## mybphb, Myosin-binding protein H in Danio rerio

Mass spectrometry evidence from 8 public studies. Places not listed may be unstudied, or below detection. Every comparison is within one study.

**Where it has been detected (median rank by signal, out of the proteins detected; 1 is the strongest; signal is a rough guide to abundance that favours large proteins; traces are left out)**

* larva [no. 15 of 1300 (1 study)]
* larval trunk [no. 52 of 5700 (1 study)]
* atrium [no. 70 of 5300 (1 study)]
* heart atrium [no. 140 of 830 (1 study)]
* embryo [no. 190 of 1000 (2 studies, 66 to 320)]
* heart [no. 340 of 1200 (1 study)]
* ventricle [no. 840 of 5000 (1 study)]

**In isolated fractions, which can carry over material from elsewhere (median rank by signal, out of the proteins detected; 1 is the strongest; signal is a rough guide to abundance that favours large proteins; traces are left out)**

* skeletal muscle, mitochondria [no. 210 of 1100 (1 study)]